# Homo sapiens BST2 (Bone marrow stromal antigen 2) [Q10589] (entries 1 to 263 of 526)

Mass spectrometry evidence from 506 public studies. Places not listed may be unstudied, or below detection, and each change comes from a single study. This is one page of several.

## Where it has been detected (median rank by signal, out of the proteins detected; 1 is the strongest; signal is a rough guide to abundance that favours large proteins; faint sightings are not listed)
• aortic valve	rank 440 of 3800 (1 study)
• AMO-1 cells	rank 630 of 5300 (1 study)
• HMy2.C1R cells	rank 820 of 7700 (1 study)
• lung alveoli	rank 390 of 1700 (1 study)
• temporal artery	rank 630 of 4200 (1 study)
• bone marrow plasma cells	rank 630 of 3900 (1 study)
• ovary	rank 620 of 3600 (2 studies, 600 to 640)
• CD8+ CAR-T cells	rank 870 of 6400 (1 study)
• MUTZ-3 cells	rank 730 of 4200 (1 study)
• HSC-6 cells	rank 690 of 3200 (1 study)
• Ewing sarcoma cells	rank 1000 of 7300 (1 study)
• spleen	rank 690 of 3200 (1 study)
• occipital artery	rank 820 of 4200 (1 study)
• appendix	rank 580 of 2000 (1 study)
• OPM-2 cells	rank 1200 of 8100 (1 study)
• head and neck squamous cell carcinoma tumor	rank 1300 of 9200 (1 study)
• UT-7 cells	rank 1100 of 5900 (1 study)
• SD-1 cells	rank 1100 of 5700 (1 study)
• CD4+ CAR-T cells	rank 1000 of 5100 (1 study)
• soleus muscle	rank 1000 of 4700 (2 studies, 760 to 1200)
• thoracic aorta	rank 1200 of 6800 (1 study)
• glomeruli	rank 600 of 1600 (3 studies, 260 to 890)
• intestine	rank 710 of 2200 (1 study)
• metastatic tumor	rank 700 of 2100 (1 study)
• myocardium	rank 840 of 2800 (1 study)
• bile	rank 720 of 2000 (2 studies, 610 to 820)
• SeAx cells	rank 960 of 3500 (1 study)
• lung	rank 1100 of 4700 (7 studies, 290 to 4700)
• glomerulus	rank 690 of 1700 (4 studies, 500 to 1100)
• subcutaneous adipose tissue	rank 1100 of 3900 (3 studies, 930 to 1200)
• interventricular septum	rank 1300 of 5400 (1 study)
• visceral adipose tissue	rank 840 of 2400 (2 studies, 810 to 880)
• BT12 cells	rank 860 of 2400 (1 study)
• lymphoma cell lines	rank 1700 of 9100 (1 study)
• ovarian tumor	rank 1500 of 7300 (3 studies, 1500 to 2000)
• PNT1A cells	rank 1300 of 5300 (1 study)
• NCI-H929 cells	rank 1700 of 8500 (1 study)
• LP-1 cells	rank 1700 of 8100 (1 study)
• 3D bone model	rank 1100 of 3300 (1 study)
• tumor pericytes	rank 1400 of 5600 (1 study)
• SCC-25 cells	rank 1100 of 3300 (1 study)
• breast tumor	rank 1300 of 4600 (5 studies, 580 to 3000)
• KG-1a cells	rank 1500 of 6000 (1 study)
• T cells	rank 1400 of 5100 (3 studies, 1200 to 1800)
• olfactory mucosa	rank 1100 of 3300 (1 study)
• mobilized peripheral blood CD34+ cells	rank 1800 of 8300 (1 study)
• MEG-01 cells	rank 1700 of 7300 (2 studies)
• alveoli	rank 760 of 1400 (1 study)
• MD55A3 cells	rank 1800 of 7700 (1 study)
• CD4+ T cells	rank 1800 of 7700 (2 studies, 1500 to 2100)
• AGS cells	rank 1500 of 5300 (3 studies, 1400 to 5300)
• left ventricle	rank 1500 of 5000 (5 studies, 1100 to 2500)
• breast	rank 1600 of 5900 (3 studies, 1100 to 2500)
• A2780 cells	rank 1600 of 6100 (2 studies, 1300 to 1900)
• MM.1S cells	rank 1600 of 5600 (8 studies, middle half 920 to 3000)
• CD8+ T cells	rank 1100 of 2900 (1 study)
• colon submucosa/wall	rank 1200 of 3000 (1 study)
• bronchoalveolar lavage fluid	rank 950 of 2000 (1 study)
• OVSAHO cells	rank 1500 of 5000 (1 study)
• OCI-AML3 cells	rank 1400 of 4300 (3 studies, 540 to 2600)
• pancreatic stroma	rank 980 of 2000 (1 study)
• vertebra	rank 1700 of 5700 (1 study)
• NT2-D1 cells	rank 1500 of 4800 (1 study)
• nasal epithelium ALI culture (Homo sapiens with Severe acute respiratory syndrome coronavirus 2)	rank 1500 of 4300 (1 study)
• A1847 cells	rank 1500 of 4400 (1 study)
• KG-1 cells	rank 1700 of 6000 (1 study)
• RPMI-8226 cells	rank 1600 of 4900 (3 studies, 630 to 4900)
• HCC1937 cells	rank 1400 of 4100 (1 study)
• H4 cells	rank 1700 of 5100 (1 study)
• HGEK-16 gingival keratinocytes	rank 1300 of 3100 (1 study)
• AML cells	rank 1900 of 6300 (2 studies, 1600 to 2100)
• HGEK-16 gingival keratinocytes (Homo sapiens with Aggregatibacter aphrophilus with Aggregatibacter actinomycetemcomitans)	rank 1400 of 3300 (1 study)
• monocyte-derived macrophages	rank 1600 of 4300 (5 studies, 860 to 1700)
• patient-derived tumoroids	rank 1900 of 6600 (1 study)
• C1R cells	rank 1100 of 2200 (1 study)
• HUVEC	rank 2100 of 7500 (4 studies, 2000 to 3400)
• H1944 cells	rank 1200 of 2700 (1 study)
• DKFZ-BT40 cells	rank 1800 of 5600 (1 study)
• kidney organoids	rank 1400 of 3500 (1 study)
• OVCAR-8 cells	rank 1900 of 6000 (1 study)
• ML-2 cells	rank 1900 of 5800 (1 study)
• SET-2 cells	rank 1900 of 5900 (1 study)
• skeletal muscle fibers	rank 1000 of 1700 (2 studies, 940 to 1100)
• THP-1 cells (Homo sapiens with Mycobacterium marinum)	rank 1400 of 3100 (1 study)
• T47D cells	rank 1900 of 5900 (3 studies, 1500 to 2000)
• A431 cells	rank 2200 of 7900 (3 studies, 990 to 2300)
• RCC4 cells	rank 2000 of 6300 (1 study)
• HGEK-16 gingival keratinocytes (Homo sapiens with Aggregatibacter actinomycetemcomitans)	rank 1500 of 3300 (1 study)
• H226 cells	rank 1400 of 3100 (1 study)
• skeletal muscle	rank 1300 of 2700 (5 studies, 770 to 2000)
• placental villi (Homo sapiens with Zika virus)	rank 1400 of 3200 (1 study)
• craniopharyngioma	rank 1800 of 5300 (1 study)
• nasal epithelium ALI culture	rank 1700 of 4300 (1 study)
• endometrium	rank 1600 of 4000 (1 study)
• KURAMOCHI cells	rank 1900 of 5100 (1 study)
• cultured cancer cells	rank 2400 of 8300 (1 study)
• LM3 cells	rank 1900 of 5300 (1 study)
• adipose tissue mast cells	rank 1500 of 3000 (1 study)
• T2 cells	rank 1800 of 4700 (1 study)
• BT-549 cells	rank 2300 of 7000 (1 study)
• MDA-MB-415 cells	rank 1700 of 4000 (1 study)
• H4 neuroglioma cells	rank 1600 of 3500 (1 study)
• LX-2 cells	rank 2300 of 7300 (2 studies, 1500 to 3200)
• kidney tubules	rank 1900 of 5000 (1 study)
• HAP1 cells	rank 2300 of 7100 (9 studies, middle half 1600 to 2700)
• kidney	rank 1700 of 3800 (2 studies, 1400 to 2100)
• pancreatic cancer cell lines	rank 1600 of 3500 (1 study)
• muscle-tendon tissue	rank 1500 of 3000 (1 study)
• Kasumi-1 cells	rank 1900 of 4500 (1 study)
• placenta	rank 1400 of 2500 (1 study)
• MDA-MB-231 cells	rank 1900 of 4700 (15 studies, middle half 1500 to 2600)
• HFF-1 cells (Homo sapiens with Human betaherpesvirus 5)	rank 2000 of 5100 (1 study)
• coronary artery smooth muscle cells	rank 1800 of 4000 (1 study)
• placental villi	rank 1600 of 3200 (1 study)
• HepaRG cells	rank 1400 of 2300 (2 studies, 1300 to 1400)
• heart	rank 1700 of 3500 (4 studies, 1400 to 2300)
• Capan-2 cells	rank 2000 of 4900 (1 study)
• skull	rank 1900 of 4200 (2 studies, 1700 to 2000)
• MV4-11 cells	rank 2300 of 6700 (5 studies, 680 to 5100)
• OKF6/TERT1 cells	rank 1800 of 4100 (1 study)
• activated CD4+ T cells	rank 1700 of 3400 (1 study)
• HGEK-16 gingival keratinocytes (Homo sapiens with Aggregatibacter aphrophilus)	rank 1700 of 3300 (1 study)
• RKO cells	rank 2100 of 5200 (7 studies, 1100 to 3200)
• colorectal tumor	rank 2900 of 10000 (1 study)
• Burkitt lymphoma tumor	rank 2000 of 4900 (1 study)
• seminal vesicle	rank 1200 of 1800 (1 study)
• HPDE cells	rank 1500 of 2500 (1 study)
• HT-29 cells	rank 2600 of 8000 (4 studies, 1400 to 4500)
• lung adenocarcinoma cells	rank 2500 of 7100 (2 studies, 1700 to 3300)
• JJN-3 cells	rank 2700 of 8400 (1 study)
• BEAS-2B cells	rank 2100 of 5100 (2 studies, 870 to 3400)
• K562 cells	rank 2400 of 6500 (14 studies, middle half 1600 to 2700)
• choroid plexus organoids	rank 2400 of 6300 (1 study)
• colon	rank 2000 of 4400 (3 studies, 1600 to 2000)
• granulosa cells	rank 1900 of 4000 (4 studies, 1400 to 2400)
• adrenal gland	rank 2400 of 6300 (3 studies, 710 to 5100)
• exocrine pancreas parenchyma	rank 1500 of 2500 (1 study)
• cancer cell lines	rank 2600 of 7300 (1 study)
• liver	rank 2200 of 4900 (15 studies, middle half 1700 to 2600)
• mature monocyte-derived dendritic cells	rank 1900 of 3800 (1 study)
• infrarenal aorta	rank 1500 of 2300 (1 study)
• leukemic stem/progenitor cells	rank 2800 of 7800 (1 study)
• brain endothelial cells	rank 2900 of 8500 (1 study)
• Jurkat cells	rank 2500 of 6500 (9 studies, middle half 2100 to 4000)
• valve interstitial cells	rank 2700 of 7600 (1 study)
• iPSC-derived cardiomyocyte differentiation culture	rank 2100 of 4400 (1 study)
• CFPAC-1 cells	rank 1500 of 2300 (1 study)
• PSN1 cells	rank 3000 of 8900 (1 study)
• peripheral blood mononuclear cells	rank 2400 of 5900 (5 studies, 1300 to 2800)
• SCC13 cells	rank 2100 of 4400 (1 study)
• N/TERT-1 keratinocytes	rank 2600 of 6900 (1 study)
• IGROV1 cells	rank 2300 of 5200 (1 study)
• pelvis	rank 2400 of 5400 (1 study)
• ovarian carcinoma	rank 2100 of 4400 (1 study)
• skin mast cells	rank 1700 of 2900 (1 study)
• MFM223 and MDA-MB-231 cells	rank 2700 of 6900 (1 study)
• olfactory neuroepithelial cells	rank 1700 of 2900 (1 study)
• SW1990 cells	rank 2700 of 7000 (1 study)
• lymphoblastoid cells	rank 1900 of 3600 (2 studies, 1500 to 2300)
• hepatic stellate cells	rank 2600 of 6400 (1 study)
• Panc 10.05 cells	rank 2400 of 5500 (1 study)
• stem cell-derived cerebral organoids	rank 2400 of 5600 (1 study)
• stem cell-derived cardiomyocyte aggregates	rank 2000 of 4000 (1 study)
• lung tumor	rank 2400 of 5700 (4 studies, 1200 to 4500)
• THP-1 cells	rank 2500 of 5900 (10 studies, middle half 2100 to 3900)
• KMS-34 cells	rank 2200 of 4700 (1 study)
• pluripotent stem cells	rank 2500 of 5600 (1 study)
• chronic lymphocytic leukemia cells	rank 2000 of 3800 (3 studies, 1500 to 2100)
• RS4;11 cells	rank 2500 of 5800 (1 study)
• right atrial appendage	rank 2100 of 3900 (1 study)
• SK-OV-3 cells	rank 2200 of 4400 (2 studies, 2000 to 2500)
• MM6 cells	rank 2600 of 5900 (1 study)
• pericytes (Homo sapiens with Human immunodeficiency virus 1 with Severe acute respiratory syndrome coronavirus 2)	rank 2700 of 6500 (1 study)
• left atrium	rank 2400 of 5300 (1 study)
• pericytes (Homo sapiens with Severe acute respiratory syndrome coronavirus 2)	rank 2700 of 6500 (1 study)
• iPS cells	rank 2900 of 7100 (2 studies, 2700 to 3000)
• tonsil	rank 2000 of 3600 (2 studies, 1300 to 2800)
• anus	rank 1700 of 2600 (1 study)
• glioblastoma stem cells	rank 1700 of 2500 (1 study)
• CHME3 cells	rank 2100 of 3800 (1 study)
• WI-38 cells	rank 1700 of 2500 (1 study)
• skin-derived mast cells	rank 2200 of 4100 (1 study)
• right atrium	rank 2500 of 5200 (2 studies, 2300 to 2700)
• umbilical vein endothelial cells	rank 2700 of 5900 (3 studies, 2100 to 4000)
• fibroblasts	rank 3100 of 7600 (1 study)
• high-grade glioma	rank 2400 of 4600 (1 study)
• carotid atherosclerotic plaque	rank 2300 of 4400 (1 study)
• MDA-MB-468 cells	rank 2500 of 5000 (2 studies, 2100 to 2800)
• SUM159PT cells	rank 2700 of 6000 (4 studies, 1700 to 3400)
• iPSC-derived cardiac cells	rank 2900 of 6800 (1 study)
• cholangiocytes	rank 3100 of 7500 (1 study)
• liver metastasis	rank 3000 of 7000 (1 study)
• iPSC-derived cardioids	rank 2400 of 4600 (1 study)
• U937 cells	rank 2600 of 5400 (6 studies, 1600 to 4300)
• skin fibroblasts	rank 3000 of 6800 (2 studies, 600 to 5300)
• ECRF24 cells	rank 2100 of 3300 (1 study)
• blood	rank 2100 of 3400 (1 study)
• mature monocyte-derived dendritic cells (Homo sapiens with human herpesvirus 2)	rank 2200 of 3800 (1 study)
• Mono-Mac-6 cells	rank 2800 of 6000 (1 study)
• hepatocytes	rank 2400 of 4200 (4 studies, 2000 to 3400)
• fibroblastic foci	rank 1900 of 2700 (1 study)
• microglia	rank 3100 of 7200 (1 study)
• liver spheroids	rank 2800 of 5900 (1 study)
• meninges	rank 2100 of 3100 (1 study)
• EOL-1 cells	rank 2800 of 5900 (1 study)
• HPAF-II cells	rank 2300 of 3800 (2 studies, 1400 to 3200)
• BLM cells	rank 3300 of 7700 (1 study)
• peripheral blood leukemia cells	rank 2800 of 5600 (3 studies, 2600 to 3800)
• MCF7-TR cells	rank 2100 of 3100 (1 study)
• THP-1 macrophages	rank 2800 of 5500 (4 studies, 1800 to 3800)
• liver sinusoidal endothelial cells	rank 3100 of 6800 (1 study)
• colon mucosa	rank 2600 of 4600 (2 studies, 2300 to 2800)
• urinary bladder	rank 2600 of 4600 (1 study)
• CD34+ hematopoietic stem/progenitor cells	rank 3200 of 7000 (1 study)
• NCI-H1975 cells	rank 3400 of 7900 (1 study)
• AML blasts	rank 2900 of 5800 (2 studies, 2700 to 3200)
• giant cell tumor of bone cells	rank 3200 of 7000 (1 study)
• peripheral blood leukocytes	rank 2500 of 4100 (1 study)
• monocyte-derived mature dendritic cells	rank 2400 of 3900 (1 study)
• OCI-Ly1 cells	rank 3500 of 7900 (1 study)
• peripheral blood AML blasts	rank 2900 of 5500 (1 study)
• HepG2 cells	rank 3300 of 7200 (11 studies, middle half 2800 to 4700)
• H460 cells	rank 3200 of 6500 (1 study)
• MCF-7 cells	rank 3300 of 6900 (8 studies, middle half 2600 to 4000)
• NB4 cells	rank 2800 of 4900 (2 studies, 2300 to 3300)
• pericytes	rank 3200 of 6500 (1 study)
• femoral artery	rank 2400 of 3600 (1 study)
• OCI-AML5 cells	rank 3100 of 5900 (1 study)
• tumor	rank 3200 of 6200 (1 study)
• KYSE-270 cells	rank 3700 of 8300 (1 study)
• P12-ICHIKAWA cells	rank 2300 of 3300 (1 study)
• C3A cells	rank 2400 of 3400 (1 study)
• ileum	rank 2400 of 3500 (1 study)
• skin	rank 3000 of 5400 (1 study)
• TEX cells	rank 3300 of 6800 (1 study)
• brainstem	rank 2600 of 4000 (1 study)
• BT-20 cells	rank 3200 of 6000 (2 studies, 2300 to 4200)
• SEM cells	rank 3800 of 8100 (1 study)
• embryonic stem cells	rank 3800 of 8400 (2 studies, 2400 to 5300)
• U1 cells (Homo sapiens with Human immunodeficiency virus 1)	rank 3400 of 6400 (1 study)
• CaOV3 cells	rank 3000 of 5000 (1 study)
• SW480 cells	rank 3900 of 8500 (1 study)
• Caco-2 cells (Homo sapiens with Severe acute respiratory syndrome coronavirus 2)	rank 3000 of 4900 (3 studies, 1800 to 4700)
• monocyte-derived mature dendritic cells (Homo sapiens with Human alphaherpesvirus 2)	rank 2700 of 3900 (1 study)
• aortic endothelial cells	rank 3400 of 6100 (2 studies, 2200 to 4500)
• induced pluripotent stem cells	rank 3800 of 7900 (8 studies, middle half 3000 to 4100)
• SKM-1 cells	rank 3400 of 6000 (1 study)
• SIG-M5 cells	rank 3300 of 5800 (1 study)
• neutrophils	rank 3100 of 5000 (1 study)
• brain microvascular endothelial cells	rank 3200 of 5300 (3 studies, 2700 to 4200)
• THP-1 cells (Homo sapiens with Semliki Forest virus)	rank 3100 of 4900 (1 study)
• glioma stem cells	rank 3700 of 7000 (1 study)
• kidney endothelial cells	rank 4100 of 8500 (1 study)
• gastric cancer cell lines	rank 3900 of 7500 (1 study)
• pancreatic tumor	rank 4100 of 8200 (2 studies, 3400 to 4800)
• ovarian clear cell carcinoma cells	rank 3500 of 6100 (1 study)
• HepAD38 cells	rank 3000 of 4400 (1 study)
• iPSC-derived macrophages	rank 3800 of 7200 (2 studies, 3000 to 4600)
• Caco-2 cells	rank 3800 of 6800 (3 studies, 1900 to 5100)
• PLB-985 cells	rank 3600 of 5900 (1 study)
• pelvis bone marrow	rank 3400 of 5500 (1 study)
• prostate	rank 3200 of 4700 (2 studies, 1700 to 4700)
• metastatic pancreatic ductal adenocarcinoma tumor	rank 3900 of 7000 (1 study)